**Bone lipid changes after outdoor decomposition of human bodies to skeleton, negative-mode LC-MS**

Tibial cortical bone was sampled from female body donors while the bodies were fresh, and again from the other tibia after the bodies had skeletonised outdoors at a human taphonomy facility. Some bodies lay in open pits and others were buried, and intervals ran from about seven months to nearly two and a half years. Lipids were extracted with chloroform–methanol and profiled by reversed-phase LC-MS in negative ion mode.

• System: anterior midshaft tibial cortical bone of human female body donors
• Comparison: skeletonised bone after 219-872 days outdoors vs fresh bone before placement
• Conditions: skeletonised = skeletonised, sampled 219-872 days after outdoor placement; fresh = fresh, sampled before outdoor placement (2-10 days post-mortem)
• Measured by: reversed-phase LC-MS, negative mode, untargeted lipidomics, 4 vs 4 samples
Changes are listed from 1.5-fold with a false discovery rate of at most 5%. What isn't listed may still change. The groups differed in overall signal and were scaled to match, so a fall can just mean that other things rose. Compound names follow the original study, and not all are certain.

Of 169 compounds tested, 21 were higher and 25 lower in “skeletonised” than in “fresh”.

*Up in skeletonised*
name	fold	same direction in	q
PE 16:0_19:0	310x	2/2	0.03
Cer 17:1;O3/18:1	180x	3/3	0.004
PC 16:1_14:0	100x	4/4	0.004
PE 16:0_16:1	100x	4/4	0.004
Cer 17:0;O3/19:1	52x	4/4	0.02
PE 16:1_19:0	45x	4/4	0.02
PE 19:1_20:1	31x	4/4	0.03
Cer 18:0;O3/16:0	24x	4/4	0.04
PE 16:1_18:1	23x	4/4	0.02
Cer 17:1;O3/23:0;O	20x	4/4	0.03
Cer 17:0;O3/17:0;O	19x	4/4	0.008
PE 19:1_16:0	14x	4/4	0.05
Cer 17:0;O3/24:0;O	12x	4/4	0.01
Cer 18:0;O3/25:0;O	8.4x	4/4	0.02
Cer 18:0;O3/26:0;O	8.4x	4/4	0.01
PE 18:1_18:1	7.9x	4/4	0.03
Cer 18:0;O3/24:0	6.6x	4/4	0.005
PE 16:0_18:1	5.6x	4/4	0.04
Cer 18:0;O3/22:0	3x	4/4	0.04

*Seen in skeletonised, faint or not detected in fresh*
metabolite	replicates detected
Cer 17:0;O3/15:0;O	4/4
Cer 17:0;O3/16:0	4/4

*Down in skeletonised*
molecule	fold	same direction in	q
LPE 18:0	230x	4/4	0.001
LPC 18:0	180x	4/4	2e-05
LPS 18:0	92x	4/4	0.01
LPC 16:0	91x	4/4	3e-06
LPC 17:0	70x	4/4	0.004
PC 16:0_16:0	66x	4/4	0.0008
LPC 18:1	48x	4/4	2e-05
LPE O-18:2	42x	4/4	0.01
LPE O-16:1	42x	4/4	0.008
PC 18:0_20:4	35x	3/3	0.02
LPI 18:0	33x	4/4	0.005
PC 18:0_16:0	30x	4/4	0.004
LPE O-18:1	28x	4/4	0.006
PI 18:0_20:4	27x	2/2	0.03
PC 16:0_14:0	22x	4/4	0.03
PC 16:0_18:2	18x	4/4	0.002
PC 16:0_16:1	17x	4/4	0.03
PC O-16:1_16:0	16x	4/4	0.02
LPC 20:4	16x	4/4	0.03
LPC 18:2	13x	4/4	0.008
PC 16:0_18:1	13x	4/4	0.007
PC O-18:1_16:0	12x	4/4	0.004
PC 18:0_18:1	12x	4/4	0.008
LPC 16:1	9.3x	4/4	0.02
PC 18:0_18:2	4.9x	4/4	0.02

Phosphatidylcholines and lysophospholipids such as LPE 18:0, LPC 18:0 and LPC 16:0 fall sharply, consistent with breakdown of the original membrane lipids. Most of the gains are phosphatidylethanolamines, several with odd or 19-carbon chains, and ceramides built on trihydroxy (phyto-type) and odd-chain bases. Such lipids are typical of bacteria and fungi, so the increases may partly reflect microbial colonisation of the bone rather than human lipids.